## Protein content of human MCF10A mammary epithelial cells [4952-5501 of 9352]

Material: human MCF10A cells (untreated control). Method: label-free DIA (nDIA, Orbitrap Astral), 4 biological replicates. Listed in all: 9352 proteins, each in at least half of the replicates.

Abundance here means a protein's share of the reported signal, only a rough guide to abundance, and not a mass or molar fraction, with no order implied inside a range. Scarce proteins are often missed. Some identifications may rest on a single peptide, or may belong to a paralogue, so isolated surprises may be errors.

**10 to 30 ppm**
gene	protein_name
ABCB6	ATP-binding cassette sub-family B member 6
ABCD2	ATP-binding cassette sub-family D member 2
ABHD6	Monoacylglycerol lipase ABHD6
ABL2	Tyrosine-protein kinase ABL2
ACOT11	Acyl-coenzyme A thioesterase 11
ACP6	Lysophosphatidic acid phosphatase type 6
ADGRE5	Adhesion G protein-coupled receptor E5
AGO3	Protein argonaute-3
AGRN	Agrin
AHR	Aryl hydrocarbon receptor
AHRR	Aryl hydrocarbon receptor repressor
AJUBA	LIM domain-containing protein ajuba
AK6	Adenylate kinase isoenzyme 6
ALG11	GDP-Man:Man(3)GlcNAc(2)-PP-Dol alpha-1,2-mannosyltransferase
ANK2	Ankyrin-2
ANKRD34C	Ankyrin repeat domain-containing protein 34C
APBB1IP	Amyloid beta A4 precursor protein-binding family B member 1-interacting protein
APBB2	Amyloid beta precursor protein binding family B member 2
APPL2	DCC-interacting protein 13-beta
ARHGAP45	Rho GTPase-activating protein 45
ARHGEF10L	Rho guanine nucleotide exchange factor 10-like protein
ARHGEF12	Rho guanine nucleotide exchange factor 12
ARHGEF40	Rho guanine nucleotide exchange factor 40
ARID1B	AT-rich interactive domain-containing protein 1B
ARL6IP1	ADP-ribosylation factor-like protein 6-interacting protein 1
ARLN	Sarcoplasmic/endoplasmic reticulum calcium ATPase regulator ARLN
ARMH3	Armadillo-like helical domain-containing protein 3
ARRB1	Beta-arrestin-1
ASB3	Ankyrin repeat and SOCS box protein 3
ASMTL	Probable bifunctional dTTP/UTP pyrophosphatase/methyltransferase protein
ATCAY	Caytaxin
ATG2B	Autophagy-related protein 2 homolog B
ATL1	Atlastin-1
ATM	Serine-protein kinase ATM
ATP11B	Phospholipid-transporting ATPase IF
ATP11C	Phospholipid-transporting ATPase IG
AURKC	Aurora kinase C
AVEN	Cell death regulator Aven
AZGP1	Zinc-alpha-2-glycoprotein
BAD	Bcl2-associated agonist of cell death
BAG1	BAG family molecular chaperone regulator 1
BAZ2A	Bromodomain adjacent to zinc finger domain protein 2A
BCAR3	Breast cancer anti-estrogen resistance protein 3
BCAS3	BCAS3 microtubule associated cell migration factor
BCL7C	B-cell CLL/lymphoma 7 protein family member C
BET1	BET1 homolog
BICD1	Protein bicaudal D homolog 1
BLOC1S4	Biogenesis of lysosome-related organelles complex 1 subunit 4
BLTP2	Bridge-like lipid transfer protein family member 2
BNIP2	BCL2/adenovirus E1B 19 kDa protein-interacting protein 2
BNIP3L	BCL2/adenovirus E1B 19 kDa protein-interacting protein 3-like
BOD1L1	Biorientation of chromosomes in cell division protein 1-like 1
BRAF	Serine/threonine-protein kinase B-raf
BRAP	BRCA1-associated protein
BRD3	Bromodomain-containing protein 3
BRD8	Bromodomain-containing protein 8
BRD9	Bromodomain-containing protein 9
BSDC1	BSD domain-containing protein 1
BUD13	BUD13 homolog
C19orf25	UPF0449 protein C19orf25
C9orf78	Splicing factor C9orf78
CA12	Carbonic anhydrase 12
CA13	Carbonic anhydrase 13
CA9	Carbonic anhydrase 9
CAAP1	Caspase activity and apoptosis inhibitor 1
CAMSAP1	Calmodulin-regulated spectrin-associated protein 1
CASP4	Caspase-4
CBR4	3-oxoacyl-[acyl-carrier-protein] reductase
CCDC127	Coiled-coil domain-containing protein 127
CCDC141	Coiled-coil domain-containing protein 141
CCDC9B	Coiled-coil domain-containing protein 9B
CCM2	Cerebral cavernous malformations 2 protein
CCN1	CCN family member 1
CCND1	G1/S-specific cyclin-D1
CCNH	Cyclin-H
CCNYL1	Cyclin-Y-like protein 1
CD14	Monocyte differentiation antigen CD14
CDC34	Ubiquitin-conjugating enzyme E2 R1
CDC42SE2	CDC42 small effector protein 2
CDK18	Cyclin-dependent kinase 18
CDK5RAP1	Mitochondrial tRNA methylthiotransferase CDK5RAP1
CDK8	Cyclin-dependent kinase 8
CDYL	Chromodomain Y-like protein
CEBPD	CCAAT/enhancer-binding protein delta
CEP44	Centrosomal protein of 44 kDa
CES2	Cocaine esterase
CETN1	Centrin-1
CFAP298	Cilia- and flagella-associated protein 298
CHCHD6	MICOS complex subunit MIC25
CHD2	Chromodomain-helicase-DNA-binding protein 2
CHD7	Chromodomain-helicase-DNA-binding protein 7
CIAO3	Cytosolic iron-sulfur assembly component 3
CIT	Citron Rho-interacting kinase
CLCN3	H(+)/Cl(-) exchange transporter 3
CLEC16A	Protein CLEC16A
CLIC3	Chloride intracellular channel protein 3
CLU	Clusterin
CMIP	C-Maf-inducing protein
CMTR1	Cap-specific mRNA (nucleoside-2'-O-)-methyltransferase 1
CNTNAP3	Contactin-associated protein-like 3
COA4	Cytochrome c oxidase assembly factor 4 homolog, mitochondrial
COBL	Protein cordon-bleu
COMMD5	COMM domain-containing protein 5
COMMD7	COMM domain-containing protein 7
COQ7	NADPH-dependent 3-demethoxyubiquinone 3-hydroxylase, mitochondrial
COQ8B	Atypical kinase COQ8B, mitochondrial
COX11	Cytochrome c oxidase assembly protein COX11, mitochondrial
COX16	Cytochrome c oxidase assembly protein COX16 homolog, mitochondrial
COX7A1	Cytochrome c oxidase subunit 7A1, mitochondrial
COX8A	Cytochrome c oxidase subunit 8A, mitochondrial
CPNE2	Copine-2
CRADD	Death domain-containing protein CRADD
CRBN	Protein cereblon
CRELD2	Protein disulfide isomerase CRELD2
CRLF3	Cytokine receptor-like factor 3
CRTC1	CREB-regulated transcription coactivator 1
CRYL1	Lambda-crystallin homolog
CTU1	Cytoplasmic tRNA 2-thiolation protein 1
CTU2	Cytoplasmic tRNA 2-thiolation protein 2
CUSTOS	Protein CUSTOS
CYBRD1	Plasma membrane ascorbate-dependent reductase CYBRD1
CYP20A1	Cytochrome P450 20A1
DAP	Death-associated protein 1
DAPK3	Death-associated protein kinase 3
DDX59	Probable ATP-dependent RNA helicase DDX59
DEF6	Differentially expressed in FDCP 6 homolog
DENND4C	DENN domain-containing protein 4C
DERL2	Derlin-2
DFFB	DNA fragmentation factor subunit beta
DHRSX	Polyprenol dehydrogenase
DHX33	ATP-dependent RNA helicase DHX33
DNAJC1	DnaJ homolog subfamily C member 1
DNAJC16	DnaJ homolog subfamily C member 16
DNTTIP1	Deoxynucleotidyltransferase terminal-interacting protein 1
DOP1B	Protein DOP1B
DPAGT1	UDP-N-acetylglucosamine--dolichyl-phosphate N-acetylglucosaminephosphotransferase
DPH6	Diphthine--ammonia ligase
DPY19L1	Protein C-mannosyl-transferase DPY19L1
DTNBP1	Dysbindin
DUS1L	tRNA-dihydrouridine(16/17) synthase [NAD(P)(+)]-like
DVL2	Segment polarity protein dishevelled homolog DVL-2
DYSF	Dysferlin
EDEM3	ER degradation-enhancing alpha-mannosidase-like protein 3
EFCAB14	EF-hand calcium-binding domain-containing protein 14
ELAC1	Zinc phosphodiesterase ELAC protein 1
ELL	RNA polymerase II elongation factor ELL
ELOVL1	Very long chain fatty acid elongase 1
ELOVL5	Very long chain fatty acid elongase 5
ELP6	Elongator complex protein 6
EMC6	ER membrane protein complex subunit 6
EP300	Histone acetyltransferase p300
ERCC6L	DNA excision repair protein ERCC-6-like
EXOG	Nuclease EXOG, mitochondrial
EYA3	Protein phosphatase EYA3
FAM120B	Constitutive coactivator of peroxisome proliferator-activated receptor gamma
FAM133A	Protein FAM133A
FAM133B	Protein FAM133B
FAM177A1	Protein FAM177A1
FAM184B	Protein FAM184B
FAM83A	Protein FAM83A
FAM83D	Protein FAM83D
FAM98C	Protein FAM98C
FANCI	Fanconi anemia group I protein
FBXL8	F-box/LRR-repeat protein 8
FBXO38	F-box only protein 38
FBXO45	F-box/SPRY domain-containing protein 1
FES	Tyrosine-protein kinase Fes/Fps
FEZ2	Fasciculation and elongation protein zeta-2
FHOD3	FH1/FH2 domain-containing protein 3
FKBP10	Peptidyl-prolyl cis-trans isomerase FKBP10
FLYWCH1	FLYWCH-type zinc finger-containing protein 1
FOXK2	Forkhead box protein K2
FOXP1	Forkhead box protein P1
FPGT	Fucose-1-phosphate guanylyltransferase
FRMD6	FERM domain-containing protein 6
FRMD8	FERM domain-containing protein 8
GALNT3	Polypeptide N-acetylgalactosaminyltransferase 3
GAS6	Growth arrest-specific protein 6
GATA3	Trans-acting T-cell-specific transcription factor GATA-3
GBP3	Guanylate-binding protein 3
GCFC2	Intron Large complex component GCFC2
GEMIN2	Gem-associated protein 2
GEMIN7	Gem-associated protein 7
GGA3	ADP-ribosylation factor-binding protein GGA3
GPM6B	Neuronal membrane glycoprotein M6-b
GPN3	GPN-loop GTPase 3
GPR108	Protein GPR108
GPR180	Integral membrane protein GPR180
GRAMD2B	GRAM domain-containing protein 2B
GRB7	Growth factor receptor-bound protein 7
GRN	Progranulin
GRPEL2	GrpE protein homolog 2, mitochondrial
GTF2H1	General transcription factor IIH subunit 1
GTPBP8	GTP-binding protein 8
GXYLT1	Glucoside xylosyltransferase 1
H2AC18	Histone H2A type 2-A
H3C15	Histone H3.2
HAUS6	HAUS augmin-like complex subunit 6
HEATR5B	HEAT repeat-containing protein 5B
HIP1	Huntingtin-interacting protein 1
HIPK2	Homeodomain-interacting protein kinase 2
HLA-C	HLA class I histocompatibility antigen, C alpha chain
HMGN5	High mobility group nucleosome-binding domain-containing protein 5
HOMER1	Homer protein homolog 1
HPF1	Histone PARylation factor 1
HPS6	BLOC-2 complex member HPS6
HS2ST1	Heparan sulfate 2-O-sulfotransferase 1
HSPA12A	Heat shock 70 kDa protein 12A
HSPA6	Heat shock 70 kDa protein 6
HTRA1	Serine protease HTRA1
HYCC1	Hyccin
IFI30	Gamma-interferon-inducible lysosomal thiol reductase
IFT74	Intraflagellar transport protein 74 homolog
INSR	Insulin receptor
INTS6	Integrator complex subunit 6
INTS9	Integrator complex subunit 9
IQSEC2	IQ motif and SEC7 domain-containing protein 2
ISCA1	Iron-sulfur cluster assembly 1 homolog, mitochondrial
ITM2B	Integral membrane protein 2B
KALRN	Kalirin
KANK1	KN motif and ankyrin repeat domain-containing protein 1
KAT8	Histone acetyltransferase KAT8
KATNA1	Katanin p60 ATPase-containing subunit A1
KCNN4	Intermediate conductance calcium-activated potassium channel protein 4
KDM5D	Lysine-specific demethylase 5D
KHDC4	KH homology domain-containing protein 4
KHDRBS3	KH domain-containing, RNA-binding, signal transduction-associated protein 3
KIF1A	Kinesin-like protein KIF1A
KIF20A	Kinesin-like protein KIF20A
KIFAP3	Kinesin-associated protein 3
KIFC1	Kinesin-like protein KIFC1
KLC3	Kinesin light chain 3
KNSTRN	Small kinetochore-associated protein
KRT71	Keratin, type II cytoskeletal 71
KTI12	Protein KTI12 homolog
KYAT1	Kynurenine--oxoglutarate transaminase 1
LATS1	Serine/threonine-protein kinase LATS1
LENG8	Leukocyte receptor cluster member 8
LETMD1	LETM1 domain-containing protein 1
LGMN	Legumain
LIMD1	LIM domain-containing protein 1
LIMK2	LIM domain kinase 2
LMCD1	LIM and cysteine-rich domains protein 1
LONP2	Lon protease homolog 2, peroxisomal
LRATD2	Protein LRATD2
LRCH3	DISP complex protein LRCH3
LRRC41	Leucine-rich repeat-containing protein 41
LRRC8C	Volume-regulated anion channel subunit LRRC8C
LRRC8D	Volume-regulated anion channel subunit LRRC8D
MACROD1	ADP-ribose glycohydrolase MACROD1
MAEA	E3 ubiquitin-protein transferase MAEA
MAN1B1	Endoplasmic reticulum mannosyl-oligosaccharide 1,2-alpha-mannosidase
MAP1B	Microtubule-associated protein 1B
MAP2K6	Dual specificity mitogen-activated protein kinase kinase 6
MAPK8	Mitogen-activated protein kinase 8
MAX	Protein max
MB21D2	Nucleotidyltransferase MB21D2
MBOAT2	Membrane-bound glycerophospholipid O-acyltransferase 2
MCC	Colorectal mutant cancer protein
MEAF6	Chromatin modification-related protein MEAF6
MED16	Mediator of RNA polymerase II transcription subunit 16
MED17	Mediator of RNA polymerase II transcription subunit 17
MED25	Mediator of RNA polymerase II transcription subunit 25
MED30	Mediator of RNA polymerase II transcription subunit 30
MED4	Mediator of RNA polymerase II transcription subunit 4
MED8	Mediator of RNA polymerase II transcription subunit 8
METTL14	N(6)-adenosine-methyltransferase non-catalytic subunit METTL14
METTL15	12S rRNA N(4)-cytidine methyltransferase METTL15
METTL17	Ribosome assembly protein METTL17, mitochondrial
MFSD6	Major facilitator superfamily domain-containing protein 6
MICAL1	[F-actin]-monooxygenase MICAL1
MICAL2	[F-actin]-monooxygenase MICAL2
MIDEAS	Mitotic deacetylase-associated SANT domain protein
MINDY3	Ubiquitin carboxyl-terminal hydrolase MINDY-3
MKRN2	E3 ubiquitin-protein ligase makorin-2
MLLT1	Protein ENL
MOB1A	MOB kinase activator 1A
MOB3A	MOB kinase activator 3A
MOCS3	Adenylyltransferase and sulfurtransferase MOCS3
MORC4	MORC family CW-type zinc finger protein 4
MPC1	Mitochondrial pyruvate carrier 1
MPHOSPH6	M-phase phosphoprotein 6
MPHOSPH8	M-phase phosphoprotein 8
MRC2	C-type mannose receptor 2
MRTFA	Myocardin-related transcription factor A
MT-CYB	Cytochrome b
MTERF4	Transcription termination factor 4, mitochondrial
MTFR1L	Mitochondrial fission regulator 1-like
MTIF3	Translation initiation factor IF-3, mitochondrial
MTMR12	Myotubularin-related protein 12
MTO1	5-taurinomethyluridine-[tRNA] synthase subunit MTO1, mitochondrial
MTRES1	Mitochondrial transcription rescue factor 1
NAA30	N-alpha-acetyltransferase 30
NAA40	N-alpha-acetyltransferase 40
NAGA	Alpha-N-acetylgalactosaminidase
NAT1	Arylamine N-acetyltransferase 1
NCOA7	Nuclear receptor coactivator 7
NCOR1	Nuclear receptor corepressor 1
NECTIN4	Nectin-4
NEGR1	Neuronal growth regulator 1
NFRKB	Nuclear factor related to kappa-B-binding protein
NGLY1	Peptide-N(4)-(N-acetyl-beta-glucosaminyl)asparagine amidase
NHERF2	Na(+)/H(+) exchange regulatory cofactor NHE-RF2
NIPBL	Nipped-B-like protein
NIPSNAP3B	Protein NipSnap homolog 3B
NKAP	NF-kappa-B-activating protein
NOL12	Nucleolar protein 12
NOSTRIN	Nostrin
NOTCH1	Neurogenic locus notch homolog protein 1
NPEPL1	Probable aminopeptidase NPEPL1
NR2F2	COUP transcription factor 2
NR3C1	Glucocorticoid receptor
NRDE2	Nuclear exosome regulator NRDE2
NSD3	Histone-lysine N-methyltransferase NSD3
NSMCE3	Non-structural maintenance of chromosomes element 3 homolog
OCLN	Occludin
OGFOD1	Prolyl 3-hydroxylase OGFOD1
ORC5	Origin recognition complex subunit 5
OSBPL1A	Oxysterol-binding protein-related protein 1
OSBPL6	Oxysterol-binding protein-related protein 6
OSGEPL1	tRNA N6-adenosine threonylcarbamoyltransferase, mitochondrial
PAIP2	Polyadenylate-binding protein-interacting protein 2
PALMD	Palmdelphin
PARD6G	Partitioning defective 6 homolog gamma
PARL	Presenilin-associated rhomboid-like protein, mitochondrial
PARS2	Probable proline--tRNA ligase, mitochondrial
PCMTD1	Protein-L-isoaspartate O-methyltransferase domain-containing protein 1
PCNT	Pericentrin
PDCL	Phosducin-like protein
PDE2A	cGMP-dependent 3',5'-cyclic phosphodiesterase
PDE4D	3',5'-cyclic-AMP phosphodiesterase 4D
PDF	Peptide deformylase, mitochondrial
PDK3	[Pyruvate dehydrogenase (acetyl-transferring)] kinase isozyme 3, mitochondrial
PDSS2	All trans-polyprenyl-diphosphate synthase PDSS2
PEX6	Peroxisomal ATPase PEX6
PFKFB4	6-phosphofructo-2-kinase/fructose-2,6-bisphosphatase 4
PHACTR4	Phosphatase and actin regulator 4
PHAF1	Phagosome assembly factor 1
PHKA1	Phosphorylase b kinase regulatory subunit alpha, skeletal muscle isoform
PHRF1	PHD and RING finger domain-containing protein 1
PI4K2B	Phosphatidylinositol 4-kinase type 2-beta
PIK3CA	Phosphatidylinositol 4,5-bisphosphate 3-kinase catalytic subunit alpha isoform
PIK3CG	Phosphatidylinositol 4,5-bisphosphate 3-kinase catalytic subunit gamma isoform
PIKFYVE	1-phosphatidylinositol 3-phosphate 5-kinase
PISD	Phosphatidylserine decarboxylase proenzyme, mitochondrial
PLEK2	Pleckstrin-2
PLIN4	Perilipin-4
PLSCR3	Phospholipid scramblase 3
PLXNA2	Plexin-A2
PNPLA7	Patatin-like phospholipase domain-containing protein 7
POF1B	Protein POF1B
POGLUT2	Protein O-glucosyltransferase 2
POLE4	DNA polymerase epsilon subunit 4
POLG	DNA polymerase subunit gamma-1
POLG2	DNA polymerase subunit gamma-2
POLRMT	DNA-directed RNA polymerase, mitochondrial
PPFIA4	Liprin-alpha-4
PPIL2	RING-type E3 ubiquitin-protein ligase PPIL2
PPIP5K1	Inositol hexakisphosphate and diphosphoinositol-pentakisphosphate kinase 1
PPP3CC	Serine/threonine-protein phosphatase 2B catalytic subunit gamma isoform
PPP4R3B	Serine/threonine-protein phosphatase 4 regulatory subunit 3B
PPP6R2	Serine/threonine-protein phosphatase 6 regulatory subunit 2
PRAG1	Inactive tyrosine-protein kinase PRAG1
PRIM1	DNA primase small subunit
PRIM2	DNA primase large subunit
PRKAA2	5'-AMP-activated protein kinase catalytic subunit alpha-2
PRPF39	Pre-mRNA-processing factor 39
PRR15L	Proline-rich protein 15-like protein
PRRC2B	Protein PRRC2B
PSEN1	Presenilin-1
PSMG3	Proteasome assembly chaperone 3
PTPN13	Tyrosine-protein phosphatase non-receptor type 13
PTPRD	Receptor-type tyrosine-protein phosphatase delta
PTPRE	Receptor-type tyrosine-protein phosphatase epsilon
PTRH1	Peptidyl-tRNA hydrolase
PTS	6-pyruvoyl tetrahydrobiopterin synthase
PURG	Purine-rich element-binding protein gamma
PVR	Poliovirus receptor
PWWP2A	PWWP domain-containing protein 2A
PXMP2	Peroxisomal membrane protein 2
PYGO2	Pygopus homolog 2
RAB11FIP5	Rab11 family-interacting protein 5
RAB3A	Ras-related protein Rab-3A
RABEPK	Rab9 effector protein with kelch motifs
RABGAP1L	Rab GTPase-activating protein 1-like
RAC3	Ras-related C3 botulinum toxin substrate 3
RALGAPA1	Ral GTPase-activating protein subunit alpha-1
RANBP10	Ran-binding protein 10
RAP2C	Ras-related protein Rap-2c
RAPGEF6	Rap guanine nucleotide exchange factor 6
RBM19	Probable RNA-binding protein 19
RBM47	RNA-binding protein 47
RCCD1	RCC1 domain-containing protein 1
RCE1	CAAX prenyl protease 2
REL	Proto-oncogene c-Rel
RELCH	RAB11-binding protein RELCH
RFX3	Transcription factor RFX3
RGS14	Regulator of G-protein signaling 14
RGS3	Regulator of G-protein signaling 3
RING1	E3 ubiquitin-protein ligase RING1
RINT1	RAD50-interacting protein 1
RIPK2	Receptor-interacting serine/threonine-protein kinase 2
RMND5A	E3 ubiquitin-protein transferase RMND5A
RNASEH2C	Ribonuclease H2 subunit C
RNF123	E3 ubiquitin-protein ligase RNF123
RNF170	E3 ubiquitin-protein ligase RNF170
RNF181	E3 ubiquitin-protein ligase RNF181
RPAP1	RNA polymerase II-associated protein 1
RREB1	Ras-responsive element-binding protein 1
RSL24D1	Probable ribosome biogenesis protein RLP24
RSRC2	Arginine/serine-rich coiled-coil protein 2
RXRA	Retinoic acid receptor RXR-alpha
SCD5	Stearoyl-CoA desaturase 5
SCYL3	Protein-associating with the carboxyl-terminal domain of ezrin
SDHAF4	Succinate dehydrogenase assembly factor 4, mitochondrial
SDSL	Serine dehydratase-like
SEMA4B	Semaphorin-4B
SEMA6D	Semaphorin-6D
SERF2	Small EDRK-rich factor 2
SERINC1	Serine incorporator 1
SFRP1	Secreted frizzled-related protein 1
SFSWAP	Splicing factor, suppressor of white-apricot homolog
SFT2D2	Vesicle transport protein SFT2B
SGPP1	Sphingosine-1-phosphate phosphatase 1
SH3PXD2A	SH3 and PX domain-containing protein 2A
SIRT2	NAD-dependent protein deacetylase sirtuin-2
SLC16A7	Monocarboxylate transporter 2
SLC20A2	Sodium-dependent phosphate transporter 2
SLC25A15	Mitochondrial ornithine transporter 1
SLC26A6	Solute carrier family 26 member 6
SLC27A6	Long-chain fatty acid transport protein 6
SLC30A5	Proton-coupled zinc antiporter SLC30A5
SLC35A2	UDP-galactose translocator
SLC35F2	Solute carrier family 35 member F2
SLC39A6	Zinc transporter ZIP6
SLC5A3	Sodium/myo-inositol cotransporter
SLC6A15	Sodium-dependent neutral amino acid transporter B(0)AT2
SLIT1	Slit homolog 1 protein
SMAD1	Mothers against decapentaplegic homolog 1
SMAD4	Mothers against decapentaplegic homolog 4
SMAD5	Mothers against decapentaplegic homolog 5
SMAP1	Stromal membrane-associated protein 1
SMARCAL1	SWI/SNF-related matrix-associated actin-dependent regulator of chromatin subfamily A-like protein 1
SMCR8	Guanine nucleotide exchange protein SMCR8
SMDT1	Essential MCU regulator, mitochondrial
SMG5	Nonsense-mediated mRNA decay factor SMG5
SMG8	Nonsense-mediated mRNA decay factor SMG8
SNX15	Sorting nexin-15
SNX18	Sorting nexin-18
SNX33	Sorting nexin-33
SNX8	Sorting nexin-8
SPATS2	Spermatogenesis-associated serine-rich protein 2
SPC24	Kinetochore protein Spc24
SPECC1	Cytospin-B
SPEN	Msx2-interacting protein
SPG21	Maspardin
SPPL2A	Signal peptide peptidase-like 2A
SPRR3	Small proline-rich protein 3
SREK1	Splicing regulatory glutamine/lysine-rich protein 1
SRGAP3	SLIT-ROBO Rho GTPase-activating protein 3
SSBP3	Single-stranded DNA-binding protein 3
STAMBPL1	AMSH-like protease
STAP2	Signal-transducing adaptor protein 2
STK4	Serine/threonine-protein kinase 4
STX16	Syntaxin-16
STX17	Syntaxin-17
STX18	Syntaxin-18
STX3	Syntaxin-3
STX8	Syntaxin-8
SUGP1	SURP and G-patch domain-containing protein 1
SULT1A3/SULT1A4	Sulfotransferase 1A3
SYNJ1	Synaptojanin-1
SYNRG	Synergin gamma
SYVN1	E3 ubiquitin-protein ligase synoviolin
TAF2	Transcription initiation factor TFIID subunit 2
TAF8	Transcription initiation factor TFIID subunit 8
TANK	TRAF family member-associated NF-kappa-B activator
TAOK2	Serine/threonine-protein kinase TAO2
TARBP1	tRNA (guanosine(18)-2'-O)-methyltransferase TARBP1
TATDN3	Deoxyribonuclease TATDN3
TBC1D13	TBC1 domain family member 13
TBC1D8B	TBC1 domain family member 8B
TBC1D9	TBC1 domain family member 9
TCEAL3	Transcription elongation factor A protein-like 3
TCF20	Transcription factor 20
TDP1	Tyrosyl-DNA phosphodiesterase 1
TDRD7	Tudor domain-containing protein 7
TENM2	Teneurin-2
TFAP2A	Transcription factor AP-2-alpha
TGFB1	Transforming growth factor beta-1 proprotein
TIMM22	Mitochondrial import inner membrane translocase subunit Tim22
TK2	Thymidine kinase 2, mitochondrial
TLE5	TLE family member 5
TMEM135	Transmembrane protein 135
TMEM63A	Mechanosensitive cation channel TMEM63A
TMF1	TATA element modulatory factor
TNRC18	Trinucleotide repeat-containing gene 18 protein
TONSL	Tonsoku-like protein
TOP3B	DNA topoisomerase 3-beta-1
TOR1B	Torsin-1B
TPRG1L	Tumor protein p63-regulated gene 1-like protein
TRAFD1	TRAF-type zinc finger domain-containing protein 1
TRAPPC10	Trafficking protein particle complex subunit 10
TRAPPC11	Trafficking protein particle complex subunit 11
TRIAP1	TP53-regulated inhibitor of apoptosis 1
TRIM3	Tripartite motif-containing protein 3
TRIM56	E3 ubiquitin-protein ligase TRIM56
TRIO	Triple functional domain protein
TSC2	Tuberin
TSC22D4	TSC22 domain family protein 4
TVP23B	Golgi apparatus membrane protein TVP23 homolog B
TWNK	Twinkle mtDNA helicase
UBAP1	Ubiquitin-associated protein 1
UBE2S	Ubiquitin-conjugating enzyme E2 S
UHRF2	E3 ubiquitin-protein ligase UHRF2
UNK	RING finger protein unkempt homolog
USP25	Ubiquitin carboxyl-terminal hydrolase 25
USP28	Ubiquitin carboxyl-terminal hydrolase 28
USP34	Ubiquitin carboxyl-terminal hydrolase 34
VAMP2	Vesicle-associated membrane protein 2
VAMP4	Vesicle-associated membrane protein 4
VANGL1	Vang-like protein 1
VMA12	Vacuolar ATPase assembly protein VMA12
VPS39	Vam6/Vps39-like protein
VPS50	Syndetin
VPS72	Vacuolar protein sorting-associated protein 72 homolog
VRK2	Serine/threonine-protein kinase VRK2
WDFY3	WD repeat and FYVE domain-containing protein 3
WDHD1	WD repeat and HMG-box DNA-binding protein 1
WDR37	WD repeat-containing protein 37
WDR47	WD repeat-containing protein 47
WDR7	WD repeat-containing protein 7
XIAP	E3 ubiquitin-protein ligase XIAP
XRCC4	DNA repair protein XRCC4
YEATS2	YEATS domain-containing protein 2
ZC3H13	Zinc finger CCCH domain-containing protein 13
ZC3HAV1L	Zinc finger CCCH-type antiviral protein 1-like
ZCCHC3	Zinc finger CCHC domain-containing protein 3
ZCCHC9	Zinc finger CCHC domain-containing protein 9
ZFAND1	AN1-type zinc finger protein 1
ZFYVE16	Zinc finger FYVE domain-containing protein 16
ZNF148	Zinc finger protein 148
ZNF217	Zinc finger protein 217
ZNF318	Zinc finger protein 318
ZNF609	Zinc finger protein 609
ZNF668	Zinc finger protein 668
ZNF706	Zinc finger protein 706
ZNF800	Zinc finger protein 800
ZNFX1	NFX1-type zinc finger-containing protein 1
ZNG1A	Zinc-regulated GTPase metalloprotein activator 1A